Homo sapiens CPD Carboxypeptidase D (entries 1 to 234 of 939)

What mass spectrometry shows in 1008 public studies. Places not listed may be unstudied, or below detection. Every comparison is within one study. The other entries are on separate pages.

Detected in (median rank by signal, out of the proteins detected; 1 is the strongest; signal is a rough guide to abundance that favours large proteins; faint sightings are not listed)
  TT cells | no. 150 of 8100 (1 study)
  proximal tubular epithelial cells | no. 240 of 6400 (1 study)
  Hep3B2.1-7 cells | no. 250 of 6600 (1 study)
  EBC-1 cells | no. 230 of 5000 (2 studies, 110 to 350)
  D283 Med cells | no. 370 of 9600 (1 study)
  Huh7 cells (Homo sapiens with Severe acute respiratory syndrome coronavirus 2) | no. 350 of 7600 (1 study)
  induced hepatocytes | no. 310 of 5900 (1 study)
  hepatocyte-like cells | no. 250 of 3300 (1 study)
  SNU-423 cells | no. 360 of 6600 (1 study)
  Huh7 cells (Homo sapiens with SARS coronavirus) | no. 370 of 6500 (1 study)
  Huh7 cells (Homo sapiens with MERS coronavirus) | no. 410 of 6900 (1 study)
  renal proximal tubular epithelial cells (Homo sapiens with BK polyomavirus) | no. 470 of 7500 (1 study)
  renal proximal tubular epithelial cells | no. 490 of 7500 (1 study)
  iPSC-derived neural cells | no. 510 of 8300 (1 study)
  pericytes (Homo sapiens with Severe acute respiratory syndrome coronavirus 2) | no. 500 of 6500 (1 study)
  astrocytes (Homo sapiens with Human immunodeficiency virus 1 with Severe acute respiratory syndrome coronavirus 2) | no. 470 of 5600 (1 study)
  hepatic progenitor cells | no. 370 of 3400 (1 study)
  COR-L24 cells | no. 610 of 8500 (1 study)
  astrocytes (Homo sapiens with Severe acute respiratory syndrome coronavirus 2) | no. 510 of 5600 (1 study)
  pericytes (Homo sapiens with Human immunodeficiency virus 1 with Severe acute respiratory syndrome coronavirus 2) | no. 560 of 6500 (1 study)
  stem cell-derived cerebral organoids | no. 520 of 5600 (1 study)
  SW1710 cells | no. 350 of 2500 (1 study)
  mesangial cells | no. 580 of 6800 (1 study)
  HBLAK cells | no. 400 of 2400 (1 study)
  K029A cells | no. 660 of 6600 (1 study)
  cholangiocytes | no. 700 of 7500 (1 study)
  pericytes | no. 660 of 6500 (1 study)
  intestinal organoid monolayers (Homo sapiens with microbial community) | no. 670 of 6300 (1 study)
  prostate cancer organoids | no. 700 of 7100 (1 study)
  N/TERT-1 keratinocytes | no. 700 of 6900 (1 study)
  pancreatic neuroendocrine neoplasm | no. 710 of 7000 (1 study)
  293T cells (Homo sapiens with Severe acute respiratory syndrome coronavirus 2) | no. 770 of 7600 (1 study)
  SU.86.86 cells | no. 800 of 7900 (1 study)
  GSC456 glioblastoma stem cells | no. 800 of 7000 (1 study)
  SW1463 cells | no. 890 of 8600 (1 study)
  RMG-1 cells | no. 490 of 2500 (1 study)
  MRC-5 cells | no. 760 of 5900 (1 study)
  iPSC-derived neuronal cells | no. 860 of 7600 (1 study)
  iPSC-derived astrocytes (Homo sapiens with JC polyomavirus) | no. 860 of 7600 (1 study)
  foreskin fibroblasts | no. 850 of 7200 (1 study)
  testis | no. 760 of 5700 (1 study)
  MKL-1 cells (Homo sapiens with Merkel cell polyomavirus) | no. 640 of 3900 (1 study)
  MCF7 and T47D cells | no. 890 of 7400 (1 study)
  DU145 cells | no. 820 of 6200 (2 studies, 660 to 980)
  MRC-5 cells (Homo sapiens with Simian adenovirus Y25 with Severe acute respiratory syndrome coronavirus 2) | no. 810 of 5900 (1 study)
  TEX cells | no. 870 of 6800 (1 study)
  mammary xenograft tumor (Homo sapiens with Mus musculus) | no. 1000 of 8100 (1 study)
  CHP-212 cells | no. 490 of 1900 (1 study)
  MFM223 and MDA-MB-231 cells | no. 960 of 6900 (1 study)
  A2780 cells | no. 990 of 7300 (3 studies, 570 to 2700)
  EOL-1 cells | no. 890 of 5900 (1 study)
  JJN-3 cells | no. 1100 of 8400 (1 study)
  RERF-LC-KJ cells | no. 660 of 3300 (1 study)
  naive pluripotent stem cells | no. 760 of 4300 (1 study)
  sperm | no. 670 of 3300 (8 studies, middle half 350 to 860)
  fibroblasts (Homo sapiens with Murine respirovirus) | no. 1000 of 7300 (1 study)
  fibroblasts (Homo sapiens with Human betaherpesvirus 5) | no. 990 of 6900 (1 study)
  LM2 cells | no. 1000 of 7400 (1 study)
  Flp-In T-REx 293 cells | no. 1100 of 8300 (1 study)
  kidney tubular epithelial cells | no. 1200 of 9200 (1 study)
  1BR3-hTERT cells | no. 1100 of 7400 (1 study)
  NCI-H660 cells | no. 1200 of 9500 (1 study)
  Huh7 cells | no. 1000 of 7000 (12 studies, middle half 600 to 1800)
  iPSC-derived cardioids | no. 850 of 4600 (1 study)
  osteoblasts | no. 1100 of 7100 (1 study)
  HCCLM3 cells | no. 960 of 5800 (1 study)
  VL-17A cells | no. 990 of 6100 (1 study)
  A549-hACE2 cells | no. 1100 of 6700 (1 study)
  A549 cells (Homo sapiens with Simian adenovirus Y25 with Severe acute respiratory syndrome coronavirus 2) | no. 1000 of 6400 (1 study)
  neural stem cells | no. 1200 of 8400 (2 studies, 1100 to 1300)
  embryonic stem cells | no. 1100 of 7200 (5 studies, 810 to 2700)
  EGI-1 cells | no. 990 of 5800 (1 study)
  MDA-MB-231-LM2 cells | no. 970 of 5600 (1 study)
  HEK293A cells | no. 870 of 4400 (1 study)
  ML-2 cells | no. 1000 of 5800 (1 study)
  KM12L4a cells | no. 990 of 5600 (1 study)
  Expi293F cells | no. 780 of 3400 (1 study)
  pancreatic islets | no. 910 of 4700 (3 studies, 740 to 1100)
  Caco-2 cells (Homo sapiens with Severe acute respiratory syndrome coronavirus 2) | no. 960 of 5100 (4 studies, 620 to 2100)
  pancreas | no. 1000 of 5400 (4 studies, 520 to 1500)
  cancer cell lines | no. 1100 of 6900 (2 studies, 990 to 1300)
  H441 cells | no. 1200 of 7600 (3 studies, 600 to 1400)
  A549-hACE2 cells (Homo sapiens with Severe acute respiratory syndrome coronavirus 2) | no. 1100 of 6700 (1 study)
  GP2d cells | no. 1100 of 6200 (1 study)
  pancreatic duct-like organoids | no. 990 of 5200 (2 studies, 910 to 1100)
  Calu-3 cells | no. 1200 of 7400 (2 studies, 1100 to 1200)
  SKOV3-IP1 cells | no. 1100 of 6300 (1 study)
  BT-549 cells | no. 1100 of 6100 (2 studies, 900 to 1300)
  Caco-2 cells | no. 1000 of 5200 (5 studies, 820 to 3300)
  cultured breast cell line | no. 1200 of 6900 (1 study)
  semen | no. 390 of 720 (1 study)
  LPS141 cells | no. 1200 of 6600 (1 study)
  ABC-1 cells | no. 830 of 3300 (1 study)
  ARPE-19 cells | no. 1200 of 6600 (2 studies, 600 to 1800)
  valve interstitial cells | no. 1300 of 7600 (1 study)
  SCaBER cells | no. 1100 of 5400 (1 study)
  HFFF-TERT fibroblasts (Homo sapiens with Human betaherpesvirus 5) | no. 1300 of 7000 (2 studies, 1200 to 1300)
  LNCaP AI cells | no. 1200 of 6700 (1 study)
  embryoid bodies | no. 1300 of 7200 (1 study)
  A-498 cells | no. 1100 of 5300 (2 studies, 560 to 1700)
  MKN45 cells | no. 750 of 2400 (1 study)
  KYSE-270 cells | no. 1400 of 8300 (1 study)
  VCaP cells | no. 1200 of 6300 (2 studies, 1100 to 1300)
  gastric cancer cell lines | no. 1400 of 7500 (1 study)
  endothelial colony forming cells | no. 1400 of 8300 (1 study)
  QBI-293 cells | no. 1300 of 7000 (1 study)
  T-REx-293 cells | no. 1300 of 7100 (2 studies, 1300 to 1400)
  Huh7 xenograft tumor (Homo sapiens with Mus musculus) | no. 1100 of 4400 (1 study)
  293T cells | no. 1200 of 5400 (2 studies, 760 to 1600)
  HBEC3-KT cells | no. 1100 of 4600 (1 study)
  PL-21 cells | no. 1200 of 5700 (1 study)
  low-grade serous ovarian carcinoma cell lines | no. 1200 of 5500 (1 study)
  IGROV1 cells | no. 1200 of 5200 (1 study)
  dentate gyrus | no. 1100 of 4900 (1 study)
  placenta barrier model | no. 1400 of 7000 (1 study)
  pancreatic β-like cell spheroids | no. 790 of 2400 (1 study)
  iPSC-derived myoblasts | no. 1200 of 5700 (1 study)
  breast cell lines | no. 790 of 2300 (1 study)
  HepaRG cells | no. 780 of 2300 (2 studies, 490 to 1100)
  trophoblast stem cells | no. 1200 of 5200 (2 studies, 540 to 1800)
  hepatic stellate cells | no. 1300 of 6400 (1 study)
  HepAD38 cells | no. 1100 of 4400 (1 study)
  NB4 cells | no. 1200 of 4900 (2 studies, 910 to 1400)
  SNU-C5 cells (Homo sapiens with Escherichia coli) | no. 1600 of 9100 (1 study)
  RT-112 cells | no. 840 of 2600 (1 study)
  QH cells | no. 990 of 3500 (1 study)
  colorectal cancer organoids | no. 1300 of 6200 (3 studies, 1100 to 3000)
  OV231 cells | no. 1400 of 7200 (1 study)
  Mast97 cells | no. 1600 of 8700 (1 study)
  Ewing sarcoma cells | no. 1400 of 7300 (1 study)
  giant cell tumor of bone cells | no. 1400 of 7000 (1 study)
  induced neurons | no. 1300 of 5900 (5 studies, 590 to 1800)
  SNU-C5 cells | no. 1500 of 8000 (1 study)
  Calu-3 cells (Homo sapiens with Severe acute respiratory syndrome coronavirus 2) | no. 1500 of 7400 (4 studies, 1200 to 1800)
  HFFF2 cells | no. 1400 of 6700 (1 study)
  tear fluid | no. 940 of 3000 (5 studies, 410 to 1500)
  OECM-1 cells | no. 1400 of 6700 (1 study)
  T47D cells | no. 1200 of 5200 (6 studies, 420 to 1700)
  bladder cancer cell lines | no. 1200 of 4900 (1 study)
  astrocytes | no. 1200 of 4800 (2 studies, 690 to 1700)
  SK-OV-3 cells | no. 1200 of 4400 (4 studies, 490 to 1500)
  urothelial cells (Homo sapiens with BK polyomavirus) | no. 1500 of 7500 (1 study)
  DKFZ-BT66 cells | no. 1400 of 5700 (1 study)
  nasal mucosa | no. 1100 of 4000 (1 study)
  A549 cells | no. 1400 of 6300 (26 studies, middle half 1200 to 2100)
  bone marrow mesenchymal stem cells | no. 1500 of 7100 (1 study)
  KBM-7 cells | no. 1600 of 7500 (1 study)
  U251 cells | no. 1300 of 5400 (3 studies, 980 to 1400)
  sweat | no. 550 of 920 (2 studies, 540 to 560)
  HLE-B3 cells | no. 1200 of 4600 (1 study)
  HepG2 cells | no. 1400 of 6000 (20 studies, middle half 1100 to 2100)
  SW1990 cells | no. 1500 of 7000 (1 study)
  BJ-5ta cells | no. 1500 of 6400 (1 study)
  colon organoids | no. 1400 of 5400 (2 studies, 670 to 2100)
  iPSC-derived cardiac cells | no. 1600 of 6800 (1 study)
  CHME3 cells | no. 1200 of 3800 (1 study)
  Kasumi-1 cells | no. 1500 of 5900 (1 study)
  MNT-1 cells | no. 1400 of 5800 (2 studies, 1200 to 1700)
  A673 cells | no. 1500 of 5900 (2 studies, 860 to 2100)
  A549 cells (Homo sapiens with Influenza B virus) | no. 1400 of 5300 (1 study)
  bile duct | no. 1300 of 4600 (1 study)
  cardiac microtissue | no. 1100 of 3300 (1 study)
  BT-474 cells | no. 1400 of 5600 (3 studies, 650 to 3200)
  NCI-H1568 cells | no. 1600 of 7200 (1 study)
  hESC-derived organoids | no. 1600 of 7200 (1 study)
  MEL202 R625G-DEG cells | no. 1700 of 7900 (1 study)
  BE(2)-C cells | no. 1400 of 5400 (2 studies, 760 to 2100)
  SK-BR-3 cells | no. 1400 of 5600 (3 studies, 440 to 1900)
  KCNR cells | no. 1800 of 8700 (1 study)
  pancreatic cancer cells | no. 1500 of 6300 (3 studies, 940 to 2900)
  urothelial cells | no. 1700 of 7500 (1 study)
  induced pluripotent stem cells | no. 1700 of 7300 (17 studies, middle half 1400 to 1800)
  MAST109 cells | no. 1800 of 8700 (1 study)
  liver sinusoidal endothelial cells | no. 1600 of 6800 (1 study)
  iPSC-derived astrocytes | no. 1600 of 6800 (4 studies, 1000 to 2100)
  bronchial epithelial cells | no. 1300 of 4600 (2 studies, 1200 to 1500)
  PLB-985 cells | no. 1500 of 5900 (1 study)
  cervical squamous cell carcinoma cells | no. 1600 of 6300 (1 study)
  osteosarcoma cells | no. 1700 of 7100 (1 study)
  U-87 MG cells | no. 1700 of 7400 (3 studies, 1600 to 1800)
  THP-1 cells | no. 1600 of 6000 (11 studies, middle half 1300 to 2200)
  sputum | no. 870 of 1800 (3 studies, 460 to 1200)
  HFF-1 cells (Homo sapiens with Human betaherpesvirus 5) | no. 1400 of 5100 (1 study)
  PSN1 cells | no. 1900 of 8900 (1 study)
  exocrine pancreas parenchyma | no. 1600 of 5900 (1 study)
  SH-SY5Y cells | no. 1800 of 7300 (14 studies, middle half 1300 to 2300)
  bone marrow stromal stem cells | no. 1200 of 3700 (1 study)
  1321N1 cells | no. 2100 of 11000 (1 study)
  NB1 cells | no. 1900 of 8300 (2 studies, 860 to 2900)
  LS1034 cells | no. 1800 of 7900 (1 study)
  MelJuSo cells | no. 1500 of 5000 (2 studies, 1400 to 1600)
  A549 cells (Homo sapiens with Human adenovirus C serotype 5) | no. 1600 of 5600 (1 study)
  LS180 cells | no. 2200 of 11000 (1 study)
  MDA-MB-231 cells | no. 1400 of 4800 (32 studies, middle half 830 to 1700)
  saliva | no. 630 of 900 (1 study)
  dermal microvascular endothelial cells | no. 1700 of 6700 (2 studies, 1100 to 2300)
  stem cell-derived islets | no. 1400 of 4700 (1 study)
  LN-18 cells | no. 1000 of 2300 (1 study)
  SK-MEL-28 cells | no. 1800 of 7000 (2 studies, 1500 to 2000)
  colorectal adenoma | no. 1500 of 5200 (2 studies, 1300 to 1700)
  Mono-Mac-6 cells | no. 1600 of 6000 (1 study)
  vertebra bone marrow | no. 1600 of 5400 (1 study)
  HEK293 cells | no. 1600 of 6000 (46 studies, middle half 1200 to 2300)
  fibroblasts | no. 1600 of 5700 (6 studies, 810 to 3000)
  ME-1 cells | no. 1600 of 5800 (1 study)
  MCF10A cells | no. 1700 of 6300 (7 studies, 810 to 2500)
  Hs 578T cells | no. 1600 of 5600 (2 studies, 1500 to 1700)
  dermal lymphatic endothelial cells | no. 1500 of 4600 (1 study)
  HAP1 cells | no. 1800 of 7100 (11 studies, middle half 1600 to 2800)
  JHOC-5 cells | no. 1800 of 6900 (2 studies, 1700 to 1800)
  PeTa cells | no. 1300 of 3700 (1 study)
  NCI-H292 cells | no. 970 of 2000 (1 study)
  SKM-1 cells | no. 1700 of 6000 (1 study)
  HSMM-C3 cells | no. 1400 of 4100 (1 study)
  WaGa cells (Homo sapiens with Merkel cell polyomavirus) | no. 1400 of 4200 (1 study)
  tumor pericytes | no. 1600 of 5600 (1 study)
  A549 cells (Homo sapiens with Influenza A virus) | no. 1800 of 7100 (4 studies, 1200 to 2400)
  colon goblet cells | no. 1800 of 6800 (1 study)
  ovarian clear cell carcinoma cells | no. 1700 of 6100 (1 study)
  bronchial epithelial cells (Homo sapiens with Severe acute respiratory syndrome-related coronavirus) | no. 1600 of 5400 (1 study)
  CuFi-5 cells | no. 1300 of 3700 (1 study)
  UPMD2 cells | no. 1200 of 3200 (1 study)
  iPSC-derived podocytes | no. 1300 of 3400 (1 study)
  OCI-AML5 cells | no. 1700 of 5900 (1 study)
  LNCaP cells | no. 1600 of 5000 (8 studies, middle half 1300 to 2500)
  OE33 cells | no. 1500 of 4600 (2 studies, 1300 to 1700)
  prefrontal cortex | no. 2100 of 8500 (1 study)
  AMO-1 cells | no. 1600 of 5300 (1 study)
  anterior lens capsule | no. 1700 of 5500 (1 study)
  blood outgrowth endothelial cells | no. 2100 of 8300 (1 study)
  3D bone model | no. 1300 of 3300 (1 study)
  lung endothelial cells | no. 2100 of 8500 (1 study)
  1411H cells | no. 1000 of 2100 (1 study)
  pancreatic stroma | no. 1700 of 5300 (1 study)